Phosphorylation changes in human stem cells four days into cerebral organoid differentiation (rows 1–224 of 4035)

Human pluripotent stem cells were differentiated toward cerebral organoids, and phosphorylation sites at day 4 were compared with those at the start of differentiation. Phosphopeptides were enriched from TMTpro-labelled digests and quantified site by site. By day 4 cells are committing to a neuroepithelial fate.

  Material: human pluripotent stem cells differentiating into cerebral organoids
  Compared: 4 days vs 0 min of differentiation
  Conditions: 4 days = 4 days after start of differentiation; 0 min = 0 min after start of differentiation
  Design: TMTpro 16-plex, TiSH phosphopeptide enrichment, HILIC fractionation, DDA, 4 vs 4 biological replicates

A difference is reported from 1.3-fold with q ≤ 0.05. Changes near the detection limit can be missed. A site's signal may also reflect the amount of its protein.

Of 14475 phosphorylation sites compared, 1954 were higher and 2081 lower in “4 days” than in “0 min”.

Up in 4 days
  MEIS1 S196, Homeobox protein Meis1 [O00470] | 12x, 4/4 agree
  ARX S67, Homeobox protein ARX [Q96QS3] | 11x, 3/3 agree
  ZBTB16 T282, Zinc finger and BTB domain-containing protein 16 [Q05516] | 11x, 4/4 agree
  NES S325, Nestin [P48681] | 10x, 4/4 agree
  RAI1 S1133, Retinoic acid-induced protein 1 [Q7Z5J4] | 10x, 2/2 agree
  ZFHX4 S2553, Zinc finger homeobox protein 4 [Q86UP3] | 8.7x, 4/4 agree
  ILDR2 S400, Immunoglobulin-like domain-containing receptor 2 [Q71H61] | 8.2x, 4/4 agree
  SDC2 S188, Syndecan [P34741] | 8x, 4/4 agree
  ZFHX3 S2625, Zinc finger homeobox protein 3 [Q15911] | 7.9x, 2/2 agree
  PITX3 S39, Pituitary homeobox 3 [O75364] | 7.9x, 3/3 agree
  DMRT3 S220, Doublesex- and mab-3-related transcription factor 3 [Q9NQL9] | 7.7x, 4/4 agree
  ZFHX4 S2718, Zinc finger homeobox protein 4 [Q86UP3] | 7.5x, 4/4 agree
  TMEM132C S1046, Transmembrane protein 132C [Q8N3T6] | 7.4x, 4/4 agree
  ITGA4 S1021, Integrin alpha-4 [P13612] | 7.4x, 3/3 agree
  NOS2 S81, Nitric oxide synthase, inducible [P35228] | 7.4x, 2/2 agree
  VIM S214, Vimentin [P08670] | 7.3x, 4/4 agree
  ILDR2 S547, Immunoglobulin-like domain-containing receptor 2 [Q71H61] | 7.1x, 3/3 agree
  VIM S72, Vimentin [P08670] | 7x, 3/3 agree
  NGFR T293, Tumor necrosis factor receptor superfamily member 16 [P08138] | 6.8x, 4/4 agree
  NAV1 S648, Neuron navigator 1 [Q8NEY1] | 6.8x, 3/3 agree
  RAX S112, Retinal homeobox protein Rx [Q9Y2V3] | 6.6x, 4/4 agree
  TNRC18 S263, Trinucleotide repeat-containing gene 18 protein [O15417] | 6x, 3/3 agree
  DCLK2 S355, Serine/threonine-protein kinase DCLK2 [Q8N568] | 6x, 2/2 agree
  ZFHX4 S2724, Zinc finger homeobox protein 4 [Q86UP3] | 5.9x, 3/3 agree
  RAI1 S1192, Retinoic acid-induced protein 1 [Q7Z5J4] | 5.8x, 3/3 agree
  NAV3 S1170, Neuron navigator 3 [Q8IVL0] | 5.7x, 2/2 agree
  ILDR2 S484, Immunoglobulin-like domain-containing receptor 2 [Q71H61] | 5.6x, 4/4 agree
  NES T315, Nestin [P48681] | 5.5x, 4/4 agree
  SDC2 S187, Syndecan [P34741] | 5.5x, 4/4 agree
  NES S323, Nestin [P48681] | 5.5x, 2/2 agree
  GLI3 S445, Transcriptional activator GLI3 [P10071] | 5.5x, 4/4 agree
  SOX3 S13, Transcription factor SOX-3 [P41225] | 5.5x, 2/2 agree
  TNRC18 S999, Trinucleotide repeat-containing gene 18 protein [O15417] | 5.4x, 2/2 agree
  NCAM1 S780, Neural cell adhesion molecule 1 [P13591] | 5.4x, 2/2 agree
  SOX6 T453, Transcription factor SOX-6 [P35712] | 5.3x, 3/3 agree
  ADGRL3 S1395, Latrophilin-3 [Q9HAR2] | 5.2x, 3/3 agree
  SP8 S426, Transcription factor Sp8 [A0A087X0Q6] | 5.2x, 2/2 agree
  NES S1347, Nestin [P48681] | 5.2x, 3/3 agree
  RAI1 S1191, Retinoic acid-induced protein 1 [Q7Z5J4] | 5.1x, 4/4 agree
  RAI1 T1136, Retinoic acid-induced protein 1 [Q7Z5J4] | 5.1x, 4/4 agree
  TLE4 S321, Transducin-like enhancer protein 4 [Q04727] | 5x, 4/4 agree
  SOX6 T410, Transcription factor SOX-6 [P35712] | 5x, 3/3 agree
  NES S51, Nestin [P48681] | 5x, 4/4 agree
  SOX1 S325, Transcription factor SOX-1 [O00570] | 5x, 4/4 agree
  SHROOM3 S285, Protein Shroom3 [Q8TF72] | 5x, 4/4 agree
  GLI3 S78, Transcriptional activator GLI3 [P10071] | 4.9x, 2/2 agree
  NAV3 S275, Neuron navigator 3 [Q8IVL0] | 4.8x, 3/3 agree
  NES S680, Nestin [P48681] | 4.8x, 4/4 agree
  SOX5 T131, Transcription factor SOX-5 [P35711] | 4.8x, 4/4 agree
  NES S320, Nestin [P48681] | 4.8x, 4/4 agree
  MEIS1 S222, Homeobox protein Meis1 [O00470] | 4.8x, 3/3 agree
  NAV1 S579, Neuron navigator 1 [Q8NEY1] | 4.7x, 4/4 agree
  NES S311, Nestin [P48681] | 4.7x, 3/3 agree
  BCORL1 S1192, BCL-6 corepressor-like protein 1 [Q5H9F3] | 4.7x, 4/4 agree
  RAI1 S1266, Retinoic acid-induced protein 1 [Q7Z5J4] | 4.6x, 2/2 agree
  MAP2 S1347, Microtubule-associated protein 2 [P11137] | 4.6x, 4/4 agree
  NCAM1 T798, Neural cell adhesion molecule 1 [P13591] | 4.6x, 4/4 agree
  SRGAP3 S948, SLIT-ROBO Rho GTPase-activating protein 3 [O43295] | 4.5x, 3/3 agree
  CHD7 S2229, Chromodomain-helicase-DNA-binding protein 7 [Q9P2D1] | 4.5x, 2/2 agree
  EPB41L1 S510, Band 4.1-like protein 1 [Q9H4G0] | 4.5x, 4/4 agree
  ZFHX3 S3432, Zinc finger homeobox protein 3 [Q15911] | 4.5x, 3/3 agree
  DMRT3 S179, Doublesex- and mab-3-related transcription factor 3 [Q9NQL9] | 4.4x, 3/3 agree
  ADGRL3 S1419, Latrophilin-3 [Q9HAR2] | 4.4x, 4/4 agree
  FAM110A S187, Protein FAM110A [Q9BQ89] | 4.4x, 2/2 agree
  NUAK1 S455, NUAK family SNF1-like kinase 1 [O60285] | 4.3x, 2/2 agree
  NRG1 S229, Pro-neuregulin-1, membrane-bound isoform [F6RJN6] | 4.3x, 4/4 agree
  CHD4 S1349, Chromodomain-helicase-DNA-binding protein 4 [Q14839] | 4.3x, 2/2 agree
  MAP2 S833, Microtubule-associated protein 2 [P11137] | 4.3x, 4/4 agree
  ZFHX3 S2230, Zinc finger homeobox protein 3 [Q15911] | 4.3x, 2/2 agree
  SOX5 S382, Transcription factor SOX-5 [P35711] | 4.3x, 4/4 agree
  ENAH S405, Protein enabled homolog [Q8N8S7] | 4.2x, 3/3 agree
  DACH1 T582, Dachshund homolog 1 [Q9UI36] | 4.1x, 2/2 agree
  VIM S56, Vimentin [P08670] | 4.1x, 4/4 agree
  GREB1 T1097, Protein GREB1 [Q4ZG55] | 4.1x, 3/3 agree
  MAP2 S823, Microtubule-associated protein 2 [P11137] | 4.1x, 2/2 agree
  TMEM74 S127, Transmembrane protein 74 [Q96NL1] | 4x, 4/4 agree
  CDK16 S110, Cyclin-dependent kinase 16 [Q00536] | 4x, 4/4 agree
  TNRC18 S1359, Trinucleotide repeat-containing gene 18 protein [O15417] | 3.9x, 3/3 agree
  VIM S39, Vimentin [P08670] | 3.9x, 2/2 agree
  MAP2 S1790, Microtubule-associated protein 2 [P11137] | 3.9x, 4/4 agree
  DENND5B S1076, DENN domain-containing protein 5B [Q6ZUT9] | 3.9x, 4/4 agree
  CBX8 S191, Chromobox protein homolog 8 [Q9HC52] | 3.9x, 2/2 agree
  NES S768, Nestin [P48681] | 3.8x, 4/4 agree
  CABLES2 S152, CDK5 and ABL1 enzyme substrate 2 [Q9BTV7] | 3.8x, 4/4 agree
  SRGAP3 S874, SLIT-ROBO Rho GTPase-activating protein 3 [O43295] | 3.8x, 4/4 agree
  MAP1B S970, Microtubule-associated protein 1B [P46821] | 3.8x, 3/3 agree
  SP8 S415, Transcription factor Sp8 [A0A087X0Q6] | 3.8x, 2/2 agree
  SOX5 S370, Transcription factor SOX-5 [P35711] | 3.7x, 4/4 agree
  TMX4 S259, Thioredoxin-related transmembrane protein 4 [Q9H1E5] | 3.7x, 2/2 agree
  CTNNA2 S939, Catenin alpha-2 [P26232] | 3.7x, 3/3 agree
  CBX8 S190, Chromobox protein homolog 8 [Q9HC52] | 3.7x, 3/3 agree
  KCNK10 S388, Potassium channel subfamily K member 10 [P57789] | 3.7x, 2/2 agree
  GLI3 S664, Transcriptional activator GLI3 [P10071] | 3.7x, 4/4 agree
  CDH11 S714, Cadherin-11 [P55287] | 3.6x, 2/2 agree
  LRP2 S4616, Low-density lipoprotein receptor-related protein 2 [P98164] | 3.6x, 4/4 agree
  CCDC92 S278, Coiled-coil domain-containing protein 92 [Q53HC0] | 3.6x, 4/4 agree
  NAV1 S528, Neuron navigator 1 [Q8NEY1] | 3.6x, 2/2 agree
  SRGAP3 S858, SLIT-ROBO Rho GTPase-activating protein 3 [O43295] | 3.6x, 4/4 agree
  NCAM1 S784, Neural cell adhesion molecule 1 [P13591] | 3.6x, 3/3 agree
  LARP7 S265, La-related protein 7 [Q4G0J3] | 3.6x, 4/4 agree
  MARCKS S170, Myristoylated alanine-rich C-kinase substrate [P29966] | 3.6x, 4/4 agree
  EPB41L1 S75, Band 4.1-like protein 1 [Q9H4G0] | 3.6x, 2/2 agree
  SOX3 T90, Transcription factor SOX-3 [P41225] | 3.6x, 2/2 agree
  ELFN1 S461, Protein ELFN1 [P0C7U0] | 3.5x, 3/3 agree
  SOX6 S466, Transcription factor SOX-6 [P35712] | 3.5x, 2/2 agree
  FOXK1 S213, Forkhead box protein K1 [P85037] | 3.5x, 4/4 agree
  NES T776, Nestin [P48681] | 3.5x, 3/3 agree
  STIM2 S626, Stromal interaction molecule 2 [Q9P246] | 3.5x, 3/3 agree
  NRG1 S228, Pro-neuregulin-1, membrane-bound isoform [F6RJN6] | 3.5x, 4/4 agree
  TMCC3 T48, Transmembrane and coiled-coil domain protein 3 [Q9ULS5] | 3.5x, 3/3 agree
  NES S905, Nestin [P48681] | 3.5x, 4/4 agree
  CDYL S129, Chromodomain Y-like protein [Q9Y232] | 3.5x, 4/4 agree

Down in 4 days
  ADRA2A S346, Alpha-2A adrenergic receptor [P08913] | 9.2x, 4/4 agree
  DNMT3B S113, DNA (cytosine-5)-methyltransferase 3B [Q9UBC3] | 8x, 4/4 agree
  NAV2 S1098, Neuron navigator 2 [A0A0A0MTL4] | 7.4x, 4/4 agree
  GOLM1 S187, Golgi membrane protein 1 [Q8NBJ4] | 7.3x, 4/4 agree
  NAV2 S1102, Neuron navigator 2 [A0A0A0MTL4] | 7.1x, 2/2 agree
  GALNT7 S103, N-acetylgalactosaminyltransferase 7 [Q86SF2] | 6.8x, 4/4 agree
  C6orf132 S436, Uncharacterized protein C6orf132 [Q5T0Z8] | 6.6x, 2/2 agree
  GNAS S98, Neuroendocrine secretory protein 55 [H0Y7Z6] | 6.5x, 4/4 agree
  POU5F1 S236, POU domain, class 5, transcription factor 1 [Q01860] | 6.4x, 4/4 agree
  L1TD1 Y513, LINE-1 type transposase domain-containing protein 1 [Q5T7N2] | 6.2x, 2/2 agree
  L1TD1 S518, LINE-1 type transposase domain-containing protein 1 [Q5T7N2] | 5.8x, 4/4 agree
  SYN3 S447, Synapsin-3 [O14994] | 5.5x, 4/4 agree
  DNMT3B S100, DNA (cytosine-5)-methyltransferase 3B [Q9UBC3] | 5.3x, 4/4 agree
  SYN3 S455, Synapsin-3 [O14994] | 5.2x, 4/4 agree
  TGOLN2 S71, Trans-Golgi network integral membrane protein 2 [O43493] | 5.1x, 4/4 agree
  TEC S308, Tyrosine-protein kinase Tec [P42680] | 5.1x, 2/2 agree
  HMX3 S180, Homeobox protein HMX3 [A6NHT5] | 4.9x, 2/2 agree
  PRDM14 S191, PR domain zinc finger protein 14 [Q9GZV8] | 4.9x, 2/2 agree
  GPRC5B S362, G-protein coupled receptor family C group 5 member B [Q9NZH0] | 4.9x, 4/4 agree
  BNC2 T381, Zinc finger protein basonuclin-2 [Q6ZN30] | 4.8x, 2/2 agree
  PLCL2 S71, Inactive phospholipase C-like protein 2 [Q9UPR0] | 4.6x, 4/4 agree
  TCF20 S1792, Transcription factor 20 [Q9UGU0] | 4.6x, 4/4 agree
  ZIC3 S204, Zinc finger protein ZIC 3 [O60481] | 4.5x, 4/4 agree
  CLDN6 T216, Claudin-6 [P56747] | 4.5x, 3/3 agree
  ENAH S531, Protein enabled homolog [Q8N8S7] | 4.4x, 4/4 agree
  ARFGEF3 S1991, Brefeldin A-inhibited guanine nucleotide-exchange protein 3 [Q5TH69] | 4.3x, 4/4 agree
  FAM83F S479, Protein FAM83F [Q8NEG4] | 4.3x, 2/2 agree
  DNMT3B S110, DNA (cytosine-5)-methyltransferase 3B [Q9UBC3] | 4.3x, 4/4 agree
  ZSCAN10 S162, Zinc finger and SCAN domain-containing protein 10 [Q96SZ4] | 4.2x, 2/2 agree
  IRX2 S203, Iroquois-class homeodomain protein IRX-2 [Q9BZI1] | 4.2x, 4/4 agree
  SORBS2 S278, Sorbin and SH3 domain-containing protein 2 [O94875] | 4.2x, 4/4 agree
  DNMT3B S98, DNA (cytosine-5)-methyltransferase 3B [Q9UBC3] | 4.2x, 3/3 agree
  VIT T380, Vitrin [Q6UXI7] | 4.2x, 4/4 agree
  DPYSL2 T13, Dihydropyrimidinase-related protein 2 [Q16555] | 4.1x, 4/4 agree
  SYT6 S216, Synaptotagmin-6 [Q5T7P8] | 4.1x, 4/4 agree
  THRAP3 S150, Thyroid hormone receptor-associated protein 3 [Q9Y2W1] | 4x, 2/2 agree
  IRX2 S186, Iroquois-class homeodomain protein IRX-2 [Q9BZI1] | 4x, 4/4 agree
  BCL11A S88, B-cell lymphoma/leukemia 11A [Q9H165] | 4x, 3/3 agree
  APP S441, Amyloid-beta precursor protein [P05067] | 4x, 3/3 agree
  SYN3 S495, Synapsin-3 [O14994] | 3.9x, 4/4 agree
  COBL S815, Protein cordon-bleu [O75128] | 3.9x, 4/4 agree
  CARD11 S512, Caspase recruitment domain-containing protein 11 [Q9BXL7] | 3.9x, 4/4 agree
  LAD1 S177, Ladinin-1 [O00515] | 3.9x, 4/4 agree
  L1TD1 S561, LINE-1 type transposase domain-containing protein 1 [Q5T7N2] | 3.9x, 4/4 agree
  TRPC6 S815, Short transient receptor potential channel 6 [Q9Y210] | 3.9x, 2/2 agree
  L1TD1 T575, LINE-1 type transposase domain-containing protein 1 [Q5T7N2] | 3.8x, 4/4 agree
  PLEKHG6 S622, Pleckstrin homology domain-containing family G member 6 [Q3KR16] | 3.8x, 2/2 agree
  GFPT1 T262, Glutamine--fructose-6-phosphate aminotransferase [isomerizing] 1 [Q06210] | 3.8x, 2/2 agree
  CDC6 S54, Cell division control protein 6 homolog [Q99741] | 3.8x, 4/4 agree
  UTF1 S159, Undifferentiated embryonic cell transcription factor 1 [Q5T230] | 3.8x, 2/2 agree
  CLDN6 T202, Claudin-6 [P56747] | 3.8x, 4/4 agree
  TRIOBP S710, TRIO and F-actin-binding protein [Q9H2D6] | 3.7x, 4/4 agree
  ADAMTS19 S86, A disintegrin and metalloproteinase with thrombospondin motifs 19 [Q8TE59] | 3.7x, 2/2 agree
  AP3D1 T826, AP-3 complex subunit delta-1 [O14617] | 3.7x, 2/2 agree
  H2AC21 S123, Histone H2A type 2-B [Q8IUE6] | 3.7x, 3/3 agree
  TJP2 T707, Tight junction protein 2 [Q9UDY2] | 3.6x, 2/2 agree
  SORBS2 T277, Sorbin and SH3 domain-containing protein 2 [O94875] | 3.6x, 4/4 agree
  CSDE1 S514, Cold shock domain-containing protein E1 [O75534] | 3.6x, 4/4 agree
  MIA3 S727, Transport and Golgi organization protein 1 homolog [Q5JRA6] | 3.6x, 4/4 agree
  ZNF106 S761, Zinc finger protein 106 [Q9H2Y7] | 3.6x, 3/3 agree
  GOLM1 S191, Golgi membrane protein 1 [Q8NBJ4] | 3.6x, 2/2 agree
  NOS1 S291, Nitric oxide synthase [C9J5P6] | 3.6x, 4/4 agree
  MAGI2 S1126, Membrane-associated guanylate kinase, WW and PDZ domain-containing protein 2 [Q86UL8] | 3.6x, 4/4 agree
  COBL S235, Protein cordon-bleu [O75128] | 3.6x, 3/3 agree
  CDC42BPG S1462, Serine/threonine-protein kinase MRCK gamma [Q6DT37] | 3.5x, 4/4 agree
  ARHGEF16 S191, Rho guanine nucleotide exchange factor 16 [Q5VV41] | 3.5x, 4/4 agree
  PRDM14 S173, PR domain zinc finger protein 14 [Q9GZV8] | 3.5x, 4/4 agree
  SEMA6A S994, Semaphorin-6A [Q9H2E6] | 3.4x, 4/4 agree
  CGNL1 S261, Cingulin-like protein 1 [Q0VF96] | 3.4x, 3/3 agree
  CHGA S333, Chromogranin-A [P10645] | 3.4x, 4/4 agree
  SHANK2 S475, SH3 and multiple ankyrin repeat domains protein 2 [Q9UPX8] | 3.4x, 4/4 agree
  NUCB1 S369, Nucleobindin-1 [Q02818] | 3.4x, 4/4 agree
  C6orf132 S279, Uncharacterized protein C6orf132 [Q5T0Z8] | 3.4x, 4/4 agree
  PLCL2 S17, Inactive phospholipase C-like protein 2 [Q9UPR0] | 3.4x, 4/4 agree
  ZSCAN10 S322, Zinc finger and SCAN domain-containing protein 10 [Q96SZ4] | 3.4x, 4/4 agree
  CSDE1 S516, Cold shock domain-containing protein E1 [O75534] | 3.4x, 4/4 agree
  L1TD1 S565, LINE-1 type transposase domain-containing protein 1 [Q5T7N2] | 3.4x, 4/4 agree
  DNMT3B S202, DNA (cytosine-5)-methyltransferase 3B [Q9UBC3] | 3.4x, 3/3 agree
  C6orf132 S260, Uncharacterized protein C6orf132 [Q5T0Z8] | 3.4x, 4/4 agree
  RNMT T77, mRNA cap guanine-N(7) methyltransferase [O43148] | 3.4x, 4/4 agree
  KLRG2 S47, Killer cell lectin-like receptor subfamily G member 2 [A4D1S0] | 3.4x, 4/4 agree
  BEND3 S92, BEN domain-containing protein 3 [Q5T5X7] | 3.3x, 4/4 agree
  ERBB2 S1174, Receptor tyrosine-protein kinase erbB-2 [P04626] | 3.3x, 4/4 agree
  LAD1 S355, Ladinin-1 [O00515] | 3.3x, 3/3 agree
  SYT7 T58, Synaptotagmin-7 [O43581] | 3.3x, 4/4 agree
  PPL S14, Periplakin [O60437] | 3.3x, 2/2 agree
  CACTIN S21, Splicing factor Cactin [Q8WUQ7] | 3.3x, 4/4 agree
  PACSIN1 T184, Protein kinase C and casein kinase substrate in neurons protein 1 [Q9BY11] | 3.3x, 2/2 agree
  L1TD1 S573, LINE-1 type transposase domain-containing protein 1 [Q5T7N2] | 3.3x, 3/3 agree
  PPP1R13B S566, Apoptosis-stimulating of p53 protein 1 [Q96KQ4] | 3.3x, 4/4 agree
  IMUP S29, Immortalization up-regulated protein [Q9GZP8] | 3.2x, 4/4 agree
  FOXO1 S287, Forkhead box protein O1 [Q12778] | 3.2x, 4/4 agree
  SEMA6A T724, Semaphorin-6A [Q9H2E6] | 3.2x, 4/4 agree
  SHTN1 S384, Shootin-1 [A0MZ66] | 3.2x, 4/4 agree
  LIMCH1 S169, LIM and calponin homology domains-containing protein 1 [Q9UPQ0] | 3.2x, 4/4 agree
  MARK1 T215, Serine/threonine-protein kinase MARK1 [Q9P0L2] | 3.2x, 2/2 agree
  LRIG1 T917, Leucine-rich repeats and immunoglobulin-like domains protein 1 [Q96JA1] | 3.2x, 4/4 agree
  BNC2 T519, Zinc finger protein basonuclin-2 [Q6ZN30] | 3.2x, 3/3 agree
  UGP2 S435, UTP--glucose-1-phosphate uridylyltransferase [Q16851] | 3.2x, 3/3 agree
  SEMA6A T932, Semaphorin-6A [Q9H2E6] | 3.2x, 4/4 agree
  ENAH S506, Protein enabled homolog [Q8N8S7] | 3.1x, 4/4 agree
  RRAS2 S186, Ras-related protein R-Ras2 [P62070] | 3.1x, 4/4 agree
  CHPF2 S64, Chondroitin sulfate glucuronyltransferase [Q9P2E5] | 3.1x, 2/2 agree
  PPM1H T113, Protein phosphatase 1H [Q9ULR3] | 3.1x, 4/4 agree
  K7EQZ3 S97, Kunitz-type protease inhibitor 2 | 3.1x, 3/3 agree
  CLDN6 Y200, Claudin-6 [P56747] | 3.1x, 4/4 agree
  BICD1 S593, Protein bicaudal D homolog 1 [Q96G01] | 3.1x, 4/4 agree
  TGOLN2 S70, Trans-Golgi network integral membrane protein 2 [O43493] | 3.1x, 3/3 agree
  DNMT3B T96, DNA (cytosine-5)-methyltransferase 3B [Q9UBC3] | 3.1x, 3/3 agree
  JARID2 T209, Protein Jumonji [Q92833] | 3.1x, 4/4 agree
  C6orf132 T680, Uncharacterized protein C6orf132 [Q5T0Z8] | 3.1x, 2/2 agree
  SHANK2 S301, SH3 and multiple ankyrin repeat domains protein 2 [H7C1X5] | 3.1x, 4/4 agree

Sites on neural progenitor proteins and regulators rise, including nestin, vimentin, MEIS1, ARX, ZBTB16 and the ZFHX3/ZFHX4 factors. Sites on pluripotency-associated proteins fall, including OCT4 (POU5F1 S236), PRDM14, ZSCAN10, DNMT3B and L1TD1. Because these values are not corrected for protein abundance, many changes likely track the amount of the protein rather than its phosphorylation state.